**SCO3194 – Lipoprotein in Streptomyces coelicolor**

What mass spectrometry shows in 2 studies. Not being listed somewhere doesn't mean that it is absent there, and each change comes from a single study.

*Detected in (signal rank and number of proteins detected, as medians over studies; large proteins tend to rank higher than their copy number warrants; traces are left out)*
cultured cells  no. 1100 of 1700 (1 study)

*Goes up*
strain 2H1A vs wild type — Streptomyces coelicolor colonies grown on SFM agar — 2.3-fold (n=3)
strain 2H1I vs wild type — Streptomyces coelicolor colonies grown on SFM agar — 2.2-fold (n=3)
strain 8H1B vs wild type — Streptomyces coelicolor colonies grown on SFM agar — 2.1-fold (n=3)
strain 9H1B vs wild type — Streptomyces coelicolor colonies grown on SFM agar — 2.3-fold (n=3)